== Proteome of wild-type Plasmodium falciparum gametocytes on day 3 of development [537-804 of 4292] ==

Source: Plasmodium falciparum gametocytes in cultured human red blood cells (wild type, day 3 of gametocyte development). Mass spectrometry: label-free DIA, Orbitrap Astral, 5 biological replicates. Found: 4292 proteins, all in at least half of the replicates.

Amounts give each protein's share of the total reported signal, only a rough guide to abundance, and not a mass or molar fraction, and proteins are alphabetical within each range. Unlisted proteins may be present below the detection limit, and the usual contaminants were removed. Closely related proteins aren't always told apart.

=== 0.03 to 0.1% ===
- APP Aminopeptidase P [A0A144A2H0]
- CBP1 CX3CL1-binding protein 1 [Q8I2D9]
- CDPK1 Calcium-dependent protein kinase 1 [P62344]
- FKBP35 Peptidyl-prolyl cis-trans isomerase FKBP35 [Q8I4V8]
- FLN Falcilysin [Q76NL8]
- pdx1 Pyridoxal 5'-phosphate synthase subunit Pdx1 [C6KT50]
- PF13_0277 Uncharacterized protein PF13_0277 [Q8IDG7]
- PF14_0444 Uncharacterized protein PF3D7_1446700 [Q8IL06]
- PF3D7_0103200 Nucleoside transporter 4 [Q8I2A8]
- PF3D7_0108300 Uncharacterized protein [Q8I259]
- PF3D7_0213700 Protein FAM136A [O96217]
- PF3D7_0213900 RTR1 domain-containing protein, putative [O96219]
- PF3D7_0215700 DNA-directed RNA polymerase subunit beta [O96236]
- PF3D7_0306800 CCT-beta [O97247]
- PF3D7_0309300 carnosine N-methyltransferase [O77329]
- PF3D7_0320300 T-complex protein 1 subunit epsilon [O97282]
- PF3D7_0402000 Plasmodium RESA N-terminal domain-containing protein [Q8I206]
- PF3D7_0405400 Pre-mRNA-processing-splicing factor 8, putative [Q8I1X5]
- PF3D7_0410800 Asparagine-rich protein [Q9U0I0]
- PF3D7_0413500 Serine/threonine-protein phosphatase PGAM5, mitochondrial [Q8I1V2]
- PF3D7_0413600 26S protease regulatory subunit 6B, putative [Q8I1V1]
- PF3D7_0504900 PPPDE domain-containing protein [C0H4C5]
- PF3D7_0518500 RNA helicase [A0A5K1K868]
- PF3D7_0528100 AP complex subunit beta [Q8I3I6]
- PF3D7_0529400.1 Uncharacterized protein [A0A143ZXE1]
- PF3D7_0608310 Sorting assembly machinery 50 kDa subunit, putative [A0A143ZW95]
- PF3D7_0620100 ATP synthase-associated protein, putative [C6KT41]
- PF3D7_0623100 Nuclear polyadenylated RNA-binding protein NAB2, putative [C6KT67]
- PF3D7_0624600 SNF2 helicase, putative [C6KT82]
- PF3D7_0707300 Rhoptry-associated membrane antigen [C0H4M0]
- PF3D7_0710100 Uncharacterized protein [Q8IBY9]
- PF3D7_0720500 Uncharacterized protein [C0H4N9]
- PF3D7_0720700 Phosphoinositide-binding protein, putative [Q8IBP4]
- PF3D7_0723800 NE-rich protein [Q8IBL5]
- PF3D7_0724400 Mitochondrial import inner membrane translocase subunit TIM14, putative [Q8IBK8]
- PF3D7_0726500 Ubiquitin carboxyl-terminal hydrolase, putative [Q8IBJ1]
- PF3D7_0731300 Plasmodium RESA N-terminal domain-containing protein [Q8IBE9]
- PF3D7_0807600 Uncharacterized protein [C0H4S8]
- PF3D7_0819500 DUF155 domain-containing protein [C0H4W0]
- PF3D7_0823500 Inner membrane complex protein 1i, putative [Q8IB69]
- PF3D7_0903700 Tubulin alpha chain [Q6ZLZ9]
- PF3D7_0905000 Thioredoxin-like protein [Q8I399]
- PF3D7_0907400 ATP-dependent protease ATPase subunit ClpY [Q8I377]
- PF3D7_0910300 Uncharacterized protein [Q8I349]
- PF3D7_0920800 Inosine-5'-monophosphate dehydrogenase [Q8I2U5]
- PF3D7_0923000 DNA-directed RNA polymerase II subunit RPB3, putative [Q8I2S6]
- PF3D7_0927100 Uncharacterized protein [Q8I2N8]
- PF3D7_1005700 Peptidase, putative [Q8IJY3]
- PF3D7_1017900 26S proteasome regulatory subunit p55, putative [Q8IJM0]
- PF3D7_1025300 Aspartyl protease [Q8IJF2]
- PF3D7_1103800 CCR4-NOT transcription complex subunit 1, putative [Q8IIW4]
- PF3D7_1104100 Syntaxin, Qa-SNARE family [Q8IIW1]
- PF3D7_1111100 Replication factor C subunit 5, putative [Q8IIQ1]
- PF3D7_1116000 Rhoptry neck protein 4 [Q8IIK5]
- PF3D7_1119600 ATP-dependent zinc metalloprotease FTSH, putative [Q8IIH1]
- PF3D7_1127600 [Q8II87]
- PF3D7_1128100 Prefoldin subunit 5, putative [Q8II82]
- PF3D7_1135900 3-oxo-5-alpha-steroid 4-dehydrogenase, putative [Q8II05]
- PF3D7_1142100 J domain-containing protein [Q8IHU4]
- PF3D7_1143400 Eukaryotic translation initiation factor 4C [Q8IHT2]
- PF3D7_1202900 High mobility group protein B1 [Q8I616]
- PF3D7_1208300 Acyl carrier protein, mitochondrial, putative [Q8I0V5]
- PF3D7_1210600 Kelch domain-containing protein [Q8I5U3]
- PF3D7_1213700 DNA-directed RNA polymerases I, II, and III subunit RPABC3 [Q8I5R8]
- PF3D7_1215000 [Q8I5Q6]
- PF3D7_1219100 Clathrin heavy chain [Q8I5L6]
- PF3D7_1229400 L-dopachrome isomerase [Q8I5C5]
- PF3D7_1230800 Pre-mRNA-splicing regulator, putative [Q8I5B2]
- PF3D7_1234800 Splicing factor 3B subunit 3, putative [Q8I574]
- PF3D7_1239700 ATP-dependent zinc metalloprotease FTSH 1 [Q8I526]
- PF3D7_1248900 26S protease regulatory subunit 8, putative [Q8I4U5]
- PF3D7_1303200.1 SNARE protein, putative [Q8IET3]
- PF3D7_1306500 MORN repeat protein, putative [C0H5A3]
- PF3D7_1311300 ATP synthase subunit gamma [Q8I6T7]
- PF3D7_1311500 26S protease regulatory subunit 7, putative [Q8IEK3]
- PF3D7_1313900 Ankyrin-repeat protein, putative [C0H5B4]
- PF3D7_1317800 40S ribosomal protein S19 [C0H5C2]
- PF3D7_1319800 Uncharacterized protein [Q8IEB8]
- PF3D7_1323200 V-type proton ATPase subunit G, putative [Q8IE84]
- PF3D7_1345700 Isocitrate dehydrogenase [NADP] [Q8I6T2]
- PF3D7_1345900 Kinetochore protein SPC25 [A0A5K1K999]
- PF3D7_1349200 glutamate--tRNA ligase [Q8IDK7]
- PF3D7_1353900 Proteasome subunit alpha type [Q8IDG2]
- PF3D7_1360200 ER membrane protein complex subunit 3 [Q8IDA3]
- PF3D7_1402300 26S proteasome regulatory subunit RPN6 [Q8IM66]
- PF3D7_1405600 Ribonucleoside-diphosphate reductase small chain, putative [Q8IM38]
- PF3D7_1414800 Sm protein B [Q8ILU8]
- PF3D7_1427400.2 Uncharacterized protein [A0A144A1R2]
- PF3D7_1428300 Proliferation-associated protein 2g4, putative [Q8ILI2]
- PF3D7_1437700 Succinyl-CoA ligase, putative [Q8IL89]
- PF3D7_1464900 ATP-dependent zinc metalloprotease FTSH, putative [Q8IKI9]
- PF3D7_1466300 26S proteasome regulatory subunit RPN2, putative [Q8IKH3]
- PFF0160c Dihydroorotate dehydrogenase (quinone), mitochondrial [Q08210]
- Pfn Profilin [Q8I2J4]
- PIMMS43 Ookinete surface protein PIMMS43 [C6KT40]

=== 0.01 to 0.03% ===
- CAM Calmodulin [P62203]
- CBP2 CX3CL1-binding protein 2 [Q8IEJ0]
- CERLI1 Rhoptry surface protein CERLI1 [O96188]
- CRK2 Cyclin-dependent kinase 2 homolog [P61075]
- FP2A Falcipain-2a [Q8I6U4]
- GBP130 Glycophorin-binding protein 130 [Q8I6U8]
- HOP Hsp70-Hsp90 organising protein [Q8ILC1]
- LAP Leucine aminopeptidase [Q8IL11]
- NCR1 Niemann-Pick type C1-related protein [Q8I266]
- PCNA1 Proliferating cell nuclear antigen 1 [P61074]
- PDEbeta Dual 3',5'-cyclic-AMP and -GMP phosphodiesterase beta [Q8I6Z7]
- PF07_0047 Putative cell division cycle ATPase [P46468]
- PF10_0084 Tubulin beta chain [Q7KQL5]
- PF3D7_0102900 aspartate--tRNA ligase [Q8I2B1]
- PF3D7_0104800 Novel putative transporter 1, putative [Q8I291]
- PF3D7_0108800 Mitochondrial carrier protein, putative [Q8I254]
- PF3D7_0204100 Sel1 repeat-containing protein, putative [Q9TY98]
- PF3D7_0208800 ER membrane protein complex subunit 10 [O96174]
- PF3D7_0214000 T-complex protein 1 subunit theta [O96220]
- PF3D7_0218500 Small nuclear ribonucleoprotein Sm D2 [O96265]
- PF3D7_0219600 Replication factor C subunit 1 [O96271]
- PF3D7_0220000 Circumsporozoite protein [O96275]
- PF3D7_0303300 DNA-directed RNA polymerases I, II, and III subunit RPABC2, putative [O77315]
- PF3D7_0305300 Transporter, putative [O97238]
- PF3D7_0306500 Cytochrome c oxidase subunit ApiCOX35, putative [O97246]
- PF3D7_0307500 Protein FAM33A [O97253]
- PF3D7_0310300 Phosphoglycerate mutase, putative [C0H469]
- PF3D7_0317700 CPSF (Cleavage and polyadenylation specific factor), subunit A, putative [O77380]
- PF3D7_0320100 Protein transport protein SEC22 [O97323]
- PF3D7_0322000 Peptidyl-prolyl cis-trans isomerase [Q76NN7]
- PF3D7_0401800 Plasmodium RESA N-terminal domain-containing protein [Q8I207]
- PF3D7_0402100 Plasmodium RESA N-terminal domain-containing protein [Q8I205]
- PF3D7_0406100 Vacuolar proton pump subunit B [Q6ZMA8]
- PF3D7_0406500 NYN domain-containing protein, putative [C0H491]
- PF3D7_0417300 LETM1-like protein, putative [Q8I1R5]
- PF3D7_0420600 Uncharacterized protein [A0A146LZZ4]
- PF3D7_0422500 Pre-mRNA-splicing helicase BRR2, putative [Q8IFP1]
- PF3D7_0422700 RNA helicase [Q8IFN9]
- PF3D7_0507600 Protein CAF40, putative [Q8I427]
- PF3D7_0507700 Nuclear protein localization protein 4, putative [Q8I426]
- PF3D7_0508200 Longevity-assurance (LAG1) protein, putative [C0H4D2]
- PF3D7_0513500 Mitochondrial import inner membrane translocase subunit TIM16, putative [Q8I3X2]
- PF3D7_0519600 Zinc finger protein, putative [Q8I3R4]
- PF3D7_0521000 Uncharacterized protein [Q8I3Q2]
- PF3D7_0522600 Inner membrane complex protein [Q8I3N7]
- PF3D7_0524500 Uncharacterized protein [Q8I3M0]
- PF3D7_0603100 RNA-binding protein, putative [C6KSN1]
- PF3D7_0604500 GYF domain-containing protein [C6KSP3]
- PF3D7_0606700 Coatomer alpha subunit, putative [C6KSR5]
- PF3D7_0611300 ATP synthase-associated protein, putative [C6KSV8]
- PF3D7_0611900 Lsm12, putative [C6KSW3]
- PF3D7_0612900 Nucleolar GTP-binding protein 1 [C6KSX2]
- PF3D7_0613800 AP2 domain transcription factor, putative [C6KSY0]
- PF3D7_0614300 Major facilitator superfamily-related transporter, putative [C6KSY4]
- PF3D7_0626100 Oxidoreductase, short-chain dehydrogenase family, putative [C6KT97]
- PF3D7_0627500 Protein DJ-1 [C6KTB1]
- PF3D7_0704300 Uncharacterized protein [A0A143ZVW7]
- PF3D7_0706000 Importin-7, putative [C0H4L1]
- PF3D7_0708900 Protein SCO1, putative [Q8IC00]
- PF3D7_0715500 ATP synthase subunit epsilon, mitochondrial, putative [Q8IBU5]
- PF3D7_0715800 Drug/metabolite transporter DMT1, putative [Q8IBU2]
- PF3D7_0720400 Apoptosis-inducing factor, putative [Q8IBP8]
- PF3D7_0722400 Obg-like ATPase 1 [Q8IBM9]
- PF3D7_0801000 Plasmodium RESA N-terminal domain-containing protein [Q8IAK9]
- PF3D7_0803700 Tubulin gamma chain [Q8IAN7]
- PF3D7_0804500 RAVE complex protein Rav1 C-terminal domain-containing protein [A0A143ZZV5]
- PF3D7_0807200 Uncharacterized protein [C0H4S6]
- PF3D7_0810200 ABC1 family, putative [Q8IAT7]
- PF3D7_0815400 ATP synthase-associated protein, putative [Q8IAZ1]
- PF3D7_0821400 Uncharacterized protein [Q8IB48]
- PF3D7_0822900 Uncharacterized protein [Q8IB63]
- PF3D7_0830400 CRA domain-containing protein, putative [Q8IBD0]
- PF3D7_0830500 Sporozoite and liver stage tryptophan-rich protein, putative [Q8IBD1]
- PF3D7_0904900 Copper-transporting ATPase [Q8I3A0]
- PF3D7_0905900 Coatomer subunit beta' [Q8I390]
- PF3D7_0914400 At4g15545-like C-terminal domain-containing protein [Q8I308]
- PF3D7_0915000 NADH:ubiquinone reductase (non-electrogenic) [Q8I302]
- PF3D7_0924000 Patatin-like phospholipase, putative [Q8I2R7]
- PF3D7_0926400 Monocarboxylate transporter, putative [C0H564]
- PF3D7_0936600 Plasmodium RESA N-terminal domain-containing protein [Q8I2F4]
- PF3D7_0936800 Plasmodium RESA N-terminal domain-containing protein [Q8I2F2]
- PF3D7_1002100 EMP1-trafficking protein [Q8IK15]
- PF3D7_1003700 Exonuclease 1 [Q8IK00]
- PF3D7_1003800 U5 small nuclear ribonucleoprotein component, putative [Q8IJZ9]
- PF3D7_1004300 E3 ubiquitin-protein ligase, putative [Q8IJZ4]
- PF3D7_1004500 Uncharacterized protein [Q8IJZ2]
- PF3D7_1005500 Regulator of nonsense transcripts 1, putative [A0A143ZY29]
- PF3D7_1011200.1 BET1-like protein, putative [Q8IJT3]
- PF3D7_1014600 Transcriptional coactivator ADA2 [Q8IJP9]
- PF3D7_1019900 [Q8IJK2]
- PF3D7_1020000 RNA-binding protein 34, putative [Q8IJK1]
- PF3D7_1021600 Deoxyribose-phosphate aldolase, putative [Q8IJI7]
- PF3D7_1022500 Citrate synthase [Q8I6U7]
- PF3D7_1032100 mRNA-decapping enzyme subunit 1, putative [Q8IJ85]
- PF3D7_1032700 Uncharacterized protein [Q8IJ80]
- PF3D7_1033700 Bromodomain protein 1 [Q8IJ72]
- PF3D7_1034400 Succinate dehydrogenase [ubiquinone] flavoprotein subunit, mitochondrial [Q8IJ66]
- PF3D7_1037100 pyruvate kinase [Q8IJ37]
- PF3D7_1037500 [Q8IJ32]
- PF3D7_1111200 WW domain-containing protein [Q8IIQ0]
- PF3D7_1113300 UDP-galactose transporter, putative [Q8IIM9]
- PF3D7_1113800 Uncharacterized protein [Q8IIM4]
- PF3D7_1115800 Uncharacterized protein [Q8IIK7]
- PF3D7_1119800 Alternative splicing factor ASF-1, putative [Q8IIG9]
- PF3D7_1124300 Uncharacterized protein [Q8IIC0]
- PF3D7_1126300.1 DnaJ protein, putative [A0A143ZZE4]
- PF3D7_1126800 RNA-binding protein, putative [Q8II95]
- PF3D7_1132200 T-complex protein 1 subunit alpha [Q8II43]
- PF3D7_1136400 Signal recognition particle subunit SRP72, putative [Q8II00]
- PF3D7_1138500 protein-serine/threonine phosphatase [Q8IHY0]
- PF3D7_1141300 PH domain-containing protein [Q8IHV2]
- PF3D7_1147300 Uncharacterized protein [Q8IHP7]
- PF3D7_1208900 Protein phosphatase PPM11, putative [Q8I5V9]
- PF3D7_1215300 10 kDa chaperonin [Q8I5Q3]
- PF3D7_1215900 Serpentine receptor, putative [Q8I5P8]
- PF3D7_1223100 cAMP-dependent protein kinase regulatory subunit [Q7KQK0]
- PF3D7_1223200 Nucleus export protein BRR6, putative [Q8I5I4]
- PF3D7_1226900 Parasitophorous vacuolar protein 2 [Q8I5E9]
- PF3D7_1227700 Uncharacterized protein [Q8I5E1]
- PF3D7_1229300 Rhoptry protein [Q8I5C6]
- PF3D7_1237200 Uncharacterized protein [Q8I551]
- PF3D7_1237900 Uncharacterized protein [Q8I544]
- PF3D7_1238800 Acyl-CoA synthetase [Q8I535]
- PF3D7_1241200 Uncharacterized protein [Q8I517]
- PF3D7_1241900 Tetratricopeptide repeat protein, putative [Q8I510]
- PF3D7_1242800 Rab GDP dissociation inhibitor [Q8I501]
- PF3D7_1245100 Kinesin-13, putative [Q8I4Y0]
- PF3D7_1303800 PI3K/PI4K catalytic domain-containing protein [Q8IES7]
- PF3D7_1309500 H/ACA ribonucleoprotein complex subunit [Q8I700]
- PF3D7_1312900 Eukaryotic translation initation factor 4 gamma [C0H5B1]
- PF3D7_1317000 U4/U6.U5 tri-snRNP-associated protein 2, putative [Q8I6Z8]
- PF3D7_1326000 Uncharacterized protein [A0A5K1K9E9]
- PF3D7_1329000 DNA-directed RNA polymerase subunit [Q8IE49]
- PF3D7_1338100 26S proteasome regulatory subunit RPN3, putative [A0A5K1K9F3]
- PF3D7_1340600 RNA lariat debranching enzyme, putative [A0A5K1K8J0]
- PF3D7_1343300 CDT1-like protein, putative [A0A5K1K996]
- PF3D7_1352400 Uncharacterized protein [A0A5K1K907]
- PF3D7_1353100 Uncharacterized protein [Q8IDG9]
- PF3D7_1354200 Phosphoinositide phosphatase SAC1 [Q8IDF9]
- PF3D7_1356400 Phosphatase 2A regulatory subunit-related protein, putative [Q8IDD8]
- PF3D7_1360000 ATP synthase-associated protein, putative [A0A5K1K943]
- PF3D7_1361800 Glideosome-associated connector [A0A5K1K8J3]
- PF3D7_1364800 DNA-directed RNA polymerases I, II, and III subunit RPABC1, putative [Q8ID59]
- PF3D7_1367100 U1 small nuclear ribonucleoprotein 70 kDa homolog, putative [Q8ID37]
- PF3D7_1368100 26S proteasome regulatory subunit RPN11, putative [Q8ID28]
- PF3D7_1368900 Arabinogalactan protein [A0A5K1K9A4]
- PF3D7_1405900 RNA-binding protein, putative [A0A144A153]
- PF3D7_1408200 AP2 domain transcription factor AP2-G2, putative [Q8IM14]
- PF3D7_1413200 Sperm-specific protein Don juan [Q8ILW2]
- PF3D7_1415300 RNA-binding protein Nova-1, putative [Q8ILU3]
- PF3D7_1415400 Btz domain-containing protein [Q8ILU2]
- PF3D7_1418000 Ubiquitin fusion degradation protein 1, putative [Q8ILR6]
- PF3D7_1419200 Thioredoxin-like protein, putative [Q8ILQ8]
- PF3D7_1429800 Coatomer subunit beta, putative [Q8ILG6]
- PF3D7_1430900 Cytochrome c oxidase polypeptide II [Q8I6V2]
- PF3D7_1435500 Clathrin light chain [Q8ILA9]
- PF3D7_1438600 Uncharacterized protein [Q8IL82]
- PF3D7_1439300 Sad1/UNC domain-containing protein, putative [Q8IL76]
- PF3D7_1446500 Nucleoporin NUP313, putative [Q8IL08]
- PF3D7_1449500 AP2 domain transcription factor AP2-O5, putative [Q8IKY0]
- PF3D7_1452000 Rhoptry neck protein 2 [Q8IKV6]
- PF3D7_1455400 Hemolysin III [Q8IKS4]
- PF3D7_1458100 Protein PET117, putative [Q8IKQ0]
- PF3D7_1460500 Uncharacterized protein [Q8IKM7]
- PF3D7_1462700 Cytochrome c1, putative [Q8I6U9]
- PF3D7_1468900 Zinc finger protein, putative [Q8IKE8]
- PF3D7_1470700 Asparagine-rich protein [Q8IKD1]
- PF3D7_1470900 Proteasome subunit beta [Q8IKC9]
- PF3D7_1475400 Cysteine repeat modular protein 4 [Q8IK84]
- PFE1050w Adenosylhomocysteinase [P50250]
- PFS47 Female gametocyte surface protein P47 [Q8IDN0]
- PMV Plasmepsin V [Q8I6Z5]
- SUB2 Subtilisin-like protease 2 [Q8IHZ5]